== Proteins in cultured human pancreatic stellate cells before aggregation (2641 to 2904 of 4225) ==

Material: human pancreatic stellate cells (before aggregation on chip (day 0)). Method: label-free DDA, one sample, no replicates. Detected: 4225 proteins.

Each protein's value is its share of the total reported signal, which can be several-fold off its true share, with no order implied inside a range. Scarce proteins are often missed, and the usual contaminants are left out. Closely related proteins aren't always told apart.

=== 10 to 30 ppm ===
gene_name	accession	protein_name
AARSD1	Q9BTE6	Alanyl-tRNA editing protein Aarsd1
ABCC1	P33527	Multidrug resistance-associated protein 1
ACOT8	O14734	Acyl-coenzyme A thioesterase 8
ACTR1B	P42025	Beta-centractin
ADA	P00813	Adenosine deaminase
ALDH4A1	P30038	Delta-1-pyrroline-5-carboxylate dehydrogenase, mitochondrial
ANKRD28	O15084	Serine/threonine-protein phosphatase 6 regulatory ankyrin repeat subunit A
ARF1	P84077	ADP-ribosylation factor 1
ARFGEF1	Q9Y6D6	Brefeldin A-inhibited guanine nucleotide-exchange protein 1
ARHGEF10	O15013	Rho guanine nucleotide exchange factor 10
ARMC6	Q6NXE6	Armadillo repeat-containing protein 6
ASCC2	Q9H1I8	Activating signal cointegrator 1 complex subunit 2
ATAD2	Q6PL18	ATPase family AAA domain-containing protein 2
ATG4B	Q9Y4P1	Cysteine protease ATG4B
ATP5PD	O75947	ATP synthase peripheral stalk subunit d, mitochondrial
ATP6AP2	O75787	Renin receptor
ATP6V1G1	O75348	V-type proton ATPase subunit G 1
ATPAF1	Q5TC12	ATP synthase mitochondrial F1 complex assembly factor 1
ATXN2	Q99700	Ataxin-2
BCL2L1	Q07817	Bcl-2-like protein 1
BICD2	Q8TD16	Protein bicaudal D homolog 2
BIN1	O00499	Myc box-dependent-interacting protein 1
BPHL	Q86WA6	Serine hydrolase BPHL
BRCC3	P46736	Lys-63-specific deubiquitinase BRCC36
BUD31	P41223	Protein BUD31 homolog
C8orf82	Q6P1X6	UPF0598 protein C8orf82
CA13	Q8N1Q1	Carbonic anhydrase 13
CAMSAP2	Q08AD1	Calmodulin-regulated spectrin-associated protein 2
CASP1	P29466	Caspase-1
CASP6	P55212	Caspase-6
CC2D1A	Q6P1N0	Coiled-coil and C2 domain-containing protein 1A
CCDC90B	Q9GZT6	Coiled-coil domain-containing protein 90B, mitochondrial
CDH17	Q12864	Cadherin-17
CEP97	Q8IW35	Centrosomal protein of 97 kDa
CHMP1B	Q7LBR1	Charged multivesicular body protein 1b
CLDN6	P56747	Claudin-6
CLPX	O76031	ATP-dependent clpX-like chaperone, mitochondrial
COMMD8	Q9NX08	COMM domain-containing protein 8
COX20	Q5RI15	Cytochrome c oxidase assembly protein COX20, mitochondrial
COX5B	P10606	Cytochrome c oxidase subunit 5B, mitochondrial
CPNE2	Q96FN4	Copine-2
CRELD1	Q96HD1	Protein disulfide isomerase CRELD1
CRNKL1	Q9BZJ0	Crooked neck-like protein 1
CSRP2	Q16527	Cysteine and glycine-rich protein 2
CTR9	Q6PD62	RNA polymerase-associated protein CTR9 homolog
CWC27	Q6UX04	Spliceosome-associated protein CWC27 homolog
CYBA	P13498	Cytochrome b-245 light chain
CZIB	Q9NWV4	CXXC motif containing zinc binding protein
DAB2	P98082	Disabled homolog 2
DCTN6	O00399	Dynactin subunit 6
DDAH2	O95865	Putative hydrolase DDAH2
DDHD2	O94830	Triacylglycerol hydrolase DDHD2
DNAAF5	Q86Y56	Dynein axonemal assembly factor 5
DNAJC10	Q8IXB1	DnaJ homolog subfamily C member 10
DPAGT1	Q9H3H5	UDP-N-acetylglucosamine--dolichyl-phosphate N-acetylglucosaminephosphotransferase
DSG2	Q14126	Desmoglein-2
DUS2	Q9NX74	tRNA-dihydrouridine(20) synthase [NAD(P)+]-like
DUSP12	Q9UNI6	Dual specificity protein phosphatase 12
DYNLT3	P51808	Dynein light chain Tctex-type 3
ECT2	Q9H8V3	Protein ECT2
EEF1A2	Q05639	Elongation factor 1-alpha 2
EIF4G3	O43432	Eukaryotic translation initiation factor 4 gamma 3
EIPR1	Q53HC9	EARP and GARP complex-interacting protein 1
ELMO2	Q96JJ3	Engulfment and cell motility protein 2
ELP4	Q96EB1	Elongator complex protein 4
EMC3	Q9P0I2	ER membrane protein complex subunit 3
EOGT	Q5NDL2	EGF domain-specific O-linked N-acetylglucosamine transferase
ERG28	Q9UKR5	Ergosterol biosynthetic protein 28 homolog
ERI1	Q8IV48	3'-5' exoribonuclease 1
ERI3	O43414	ERI1 exoribonuclease 3
EXOSC3	Q9NQT5	Exosome complex component RRP40
EXOSC9	Q06265	Exosome complex component RRP45
FAM120B	Q96EK7	Constitutive coactivator of peroxisome proliferator-activated receptor gamma
FAM162A	Q96A26	Protein FAM162A
FASTKD2	Q9NYY8	FAST kinase domain-containing protein 2, mitochondrial
FGF2	P09038	Fibroblast growth factor 2
FHOD1	Q9Y613	FH1/FH2 domain-containing protein 1
FMC1	Q96HJ9	Protein FMC1 homolog
FUCA2	Q9BTY2	Plasma alpha-L-fucosidase
GALM	Q96C23	Galactose mutarotase
GET4	Q7L5D6	Golgi to ER traffic protein 4 homolog
GFAP	P14136	Glial fibrillary acidic protein
GM2A	P17900	Ganglioside GM2 activator
GNAQ	P50148	Guanine nucleotide-binding protein G(q) subunit alpha
GOLGA2	Q08379	Golgin subfamily A member 2
GOLGA7	Q7Z5G4	Golgin subfamily A member 7
GPN3	Q9UHW5	GPN-loop GTPase 3
GUK1	Q16774	Guanylate kinase
HACL1	Q9UJ83	2-hydroxyacyl-CoA lyase 1
HDAC9	Q9UKV0	Histone deacetylase 9
HIP1	O00291	Huntingtin-interacting protein 1
HMOX1	P09601	Heme oxygenase 1
HS1BP3	Q53T59	HCLS1-binding protein 3
HSDL1	Q3SXM5	Inactive hydroxysteroid dehydrogenase-like protein 1
HTRA2	O43464	Serine protease HTRA2, mitochondrial
IL18	Q14116	Interleukin-18
INPPL1	O15357	Phosphatidylinositol 3,4,5-trisphosphate 5-phosphatase 2
INTS13	Q9NVM9	Integrator complex subunit 13
INTS7	Q9NVH2	Integrator complex subunit 7
IRF2BP2	Q7Z5L9	Interferon regulatory factor 2-binding protein 2
ITM2C	Q9NQX7	Integral membrane protein 2C
IWS1	Q96ST2	Protein IWS1 homolog
KDM3B	Q7LBC6	Lysine-specific demethylase 3B
KNTC1	P50748	Kinetochore-associated protein 1
L2HGDH	Q9H9P8	L-2-hydroxyglutarate dehydrogenase, mitochondrial
LACTB	P83111	Serine beta-lactamase-like protein LACTB, mitochondrial
LARP7	Q4G0J3	La-related protein 7
LCMT1	Q9UIC8	Leucine carboxyl methyltransferase 1
LGALSL	Q3ZCW2	Galectin-related protein
LPCAT1	Q8NF37	Lysophosphatidylcholine acyltransferase 1
LRRC57	Q8N9N7	Leucine-rich repeat-containing protein 57
LSM4	Q9Y4Z0	U6 snRNA-associated Sm-like protein LSm4
LSM7	Q9UK45	U6 snRNA-associated Sm-like protein LSm7
LTN1	O94822	E3 ubiquitin-protein ligase listerin
LYZ	P61626	Lysozyme C
MAD1L1	Q9Y6D9	Mitotic spindle assembly checkpoint protein MAD1
MAGEC2	Q9UBF1	Melanoma-associated antigen C2
MAN1A1	P33908	Mannosyl-oligosaccharide 1,2-alpha-mannosidase IA
MAPRE2	Q15555	Microtubule-associated protein RP/EB family member 2
MBD3	O95983	Methyl-CpG-binding domain protein 3
MCCC1	Q96RQ3	Methylcrotonoyl-CoA carboxylase subunit alpha, mitochondrial
MFF	Q9GZY8	Mitochondrial fission factor
MFGE8	Q08431	Lactadherin
MMP14	P50281	Matrix metalloproteinase-14
MOCS2	O96007	Molybdopterin synthase catalytic subunit
MPDZ	O75970	Multiple PDZ domain protein
MRPL1	Q9BYD6	Large ribosomal subunit protein uL1m
MRPL13	Q9BYD1	Large ribosomal subunit protein uL13m
MRPL19	P49406	Large ribosomal subunit protein bL19m
MRPL2	Q5T653	Large ribosomal subunit protein uL2m
MRPL28	Q13084	Large ribosomal subunit protein bL28m
MRPL58	Q14197	Large ribosomal subunit protein mL62
MRPS17	Q9Y2R5	Small ribosomal subunit protein uS17m
MRPS35	P82673	Small ribosomal subunit protein mS35
MTCH1	Q9NZJ7	Mitochondrial carrier homolog 1
MYBPC2	Q14324	Myosin-binding protein C, fast-type
NBEAL2	Q6ZNJ1	Neurobeachin-like protein 2
NCDN	Q9UBB6	Neurochondrin
NDC1	Q9BTX1	Nucleoporin NDC1
NDUFA5	Q16718	NADH dehydrogenase [ubiquinone] 1 alpha subcomplex subunit 5
NDUFA6	P56556	NADH dehydrogenase [ubiquinone] 1 alpha subcomplex subunit 6
NDUFS7	O75251	NADH dehydrogenase [ubiquinone] iron-sulfur protein 7, mitochondrial
NDUFV2	P19404	NADH dehydrogenase [ubiquinone] flavoprotein 2, mitochondrial
NECTIN3	Q9NQS3	Nectin-3
NEDD4	P46934	E3 ubiquitin-protein ligase NEDD4
NEXN	Q0ZGT2	Nexilin
NFYB	P25208	Nuclear transcription factor Y subunit beta
NHEJ1	Q9H9Q4	Non-homologous end-joining factor 1
NOL3	O60936	Nucleolar protein 3
NSA2	O95478	Ribosome biogenesis protein NSA2 homolog
NUBP1	P53384	Cytosolic Fe-S cluster assembly factor NUBP1
NUDT16	Q96DE0	U8 snoRNA-decapping enzyme
OCIAD1	Q9NX40	OCIA domain-containing protein 1
OSBPL8	Q9BZF1	Oxysterol-binding protein-related protein 8
P3H4	Q92791	Endoplasmic reticulum protein SC65
PAK1	Q13153	Serine/threonine-protein kinase PAK 1
PAK1IP1	Q9NWT1	p21-activated protein kinase-interacting protein 1
PCM1	Q15154	Pericentriolar material 1 protein
PDE6D	O43924	Retinal rod rhodopsin-sensitive cGMP 3',5'-cyclic phosphodiesterase subunit delta
PDP1	Q9P0J1	[Pyruvate dehydrogenase [acetyl-transferring]]-phosphatase 1, mitochondrial
PDS5B	Q9NTI5	Sister chromatid cohesion protein PDS5 homolog B
PDXP	Q96GD0	Chronophin
PFDN6	O15212	Prefoldin subunit 6
PHF6	Q8IWS0	PHD finger protein 6
PI4KA	P42356	Phosphatidylinositol 4-kinase alpha
PIGK	Q92643	GPI-anchor transamidase
PLSCR3	Q9NRY6	Phospholipid scramblase 3
PM20D2	Q8IYS1	Xaa-Arg dipeptidase
POF1B	Q8WVV4	Protein POF1B
POLR1A	O95602	DNA-directed RNA polymerase I subunit RPA1
POLR1B	Q9H9Y6	DNA-directed RNA polymerase I subunit RPA2
PPP1R14B	Q96C90	Protein phosphatase 1 regulatory subunit 14B
PPP1R2	P41236	Protein phosphatase inhibitor 2
PPP3CC	P48454	Serine/threonine-protein phosphatase 2B catalytic subunit gamma isoform
PREB	Q9HCU5	Guanine nucleotide-exchange factor SEC12
PRIM1	P49642	DNA primase small subunit
PRKAB1	Q9Y478	5'-AMP-activated protein kinase subunit beta-1
PRRC2C	Q9Y520	Protein PRRC2C
PRXL2A	Q9BRX8	Peroxiredoxin-like 2A
PTBP2	Q9UKA9	Polypyrimidine tract-binding protein 2
PUM1	Q14671	Pumilio homolog 1
PURA	Q00577	Transcriptional activator protein Pur-alpha
PXDN	Q92626	Peroxidasin homolog
PXN	P49023	Paxillin
PYM1	Q9BRP8	Partner of Y14 and mago
RAB2B	Q8WUD1	Ras-related protein Rab-2B
RABL6	Q3YEC7	Rab-like protein 6
RANBP6	O60518	Ran-binding protein 6
RAP1A	P62834	Ras-related protein Rap-1A
RBFOX2	O43251	RNA binding protein fox-1 homolog 2
RFC1	P35251	Replication factor C subunit 1
RIDA	P52758	2-iminobutanoate/2-iminopropanoate deaminase
RIMOC1	A6NDU8	RAB7A-interacting MON1-CCZ1 complex subunit 1
RMDN3	Q96TC7	Regulator of microtubule dynamics protein 3
RPA3	P35244	Replication protein A 14 kDa subunit
RPF1	Q9H9Y2	Ribosome production factor 1
RPL26L1	Q9UNX3	Ribosomal protein uL24-like
RRM2B	Q7LG56	Ribonucleoside-diphosphate reductase subunit M2 B
RTL8C	A6ZKI3	Retrotransposon Gag-like protein 8C
RUFY1	Q96T51	RUN and FYVE domain-containing protein 1
S100A14	Q9HCY8	Protein S100-A14
SCAF11	Q99590	Protein SCAF11
SDC1	P18827	Syndecan-1
SDF4	Q9BRK5	45 kDa calcium-binding protein
SEC24B	O95487	Protein transport protein Sec24B
SENP3	Q9H4L4	Sentrin-specific protease 3
SFXN3	Q9BWM7	Sideroflexin-3
SGPP1	Q9BX95	Sphingosine-1-phosphate phosphatase 1
SH3GL1	Q99961	Endophilin-A2
SHKBP1	Q8TBC3	SH3KBP1-binding protein 1
SLC29A1	Q99808	Equilibrative nucleoside transporter 1
SLC4A1AP	Q9BWU0	Kanadaptin
SMPD1	P17405	Sphingomyelin phosphodiesterase
SNX17	Q15036	Sorting nexin-17
SNX27	Q96L92	Sorting nexin-27
SNX9	Q9Y5X1	Sorting nexin-9
SORBS3	O60504	Vinexin
SPG21	Q9NZD8	Maspardin
SRPK1	Q96SB4	SRSF protein kinase 1
SRSF4	Q08170	Serine/arginine-rich splicing factor 4
STK38	Q15208	Serine/threonine-protein kinase 38
STUB1	Q9UNE7	E3 ubiquitin-protein ligase CHIP
STXBP6	Q8NFX7	Syntaxin-binding protein 6
SUMF2	Q8NBJ7	Inactive C-alpha-formylglycine-generating enzyme 2
SUN1	O94901	SUN domain-containing protein 1
TACO1	Q9BSH4	Translational activator of cytochrome c oxidase 1
TANC1	Q9C0D5	Protein TANC1
TBC1D13	Q9NVG8	TBC1 domain family member 13
TBL2	Q9Y4P3	Transducin beta-like protein 2
TCAF1	Q9Y4C2	TRPM8 channel-associated factor 1
TM9SF1	O15321	Transmembrane 9 superfamily member 1
TMED1	Q13445	Transmembrane emp24 domain-containing protein 1
TMEM11	P17152	Transmembrane protein 11, mitochondrial
TMEM165	Q9HC07	Putative divalent cation/proton antiporter TMEM165
TOM1L2	Q6ZVM7	TOM1-like protein 2
TOMM20	Q15388	Mitochondrial import receptor subunit TOM20 homolog
TP53RK	Q96S44	EKC/KEOPS complex subunit TP53RK
TRAM1	Q15629	Translocating chain-associated membrane protein 1
TRAPPC2L	Q9UL33	Trafficking protein particle complex subunit 2-like protein
TRIM26	Q12899	Tripartite motif-containing protein 26
TSPY4	P0CV99	Testis-specific Y-encoded protein 4
TST	Q16762	Thiosulfate sulfurtransferase
TTC38	Q5R3I4	Tetratricopeptide repeat protein 38
TTK	P33981	Dual specificity protein kinase TTK
TUBGCP3	Q96CW5	Gamma-tubulin complex component 3
UBAC1	Q9BSL1	Ubiquitin-associated domain-containing protein 1
UBASH3B	Q8TF42	Ubiquitin-associated and SH3 domain-containing protein B
UBE2G2	P60604	Ubiquitin-conjugating enzyme E2 G2
UBE3C	Q15386	Ubiquitin-protein ligase E3C
UGT2A3	Q6UWM9	UDP-glucuronosyltransferase 2A3
USP19	O94966	Ubiquitin carboxyl-terminal hydrolase 19
UTP4	Q969X6	U3 small nucleolar RNA-associated protein 4 homolog
UTP6	Q9NYH9	U3 small nucleolar RNA-associated protein 6 homolog
WDR46	O15213	WD repeat-containing protein 46
WDR5	P61964	WD repeat-containing protein 5
WDR70	Q9NW82	WD repeat-containing protein 70
YRDC	Q86U90	Threonylcarbamoyl-AMP synthase
YTHDC2	Q9H6S0	3'-5' RNA helicase YTHDC2
YY1	P25490	Transcriptional repressor protein YY1
ZC3HC1	Q86WB0	Zinc finger C3HC-type protein 1
ZNF185	O15231	Zinc finger protein 185
ZNF207	O43670	BUB3-interacting and GLEBS motif-containing protein ZNF207
ZWILCH	Q9H900	Protein zwilch homolog
ZZEF1	O43149	Zinc finger ZZ-type and EF-hand domain-containing protein 1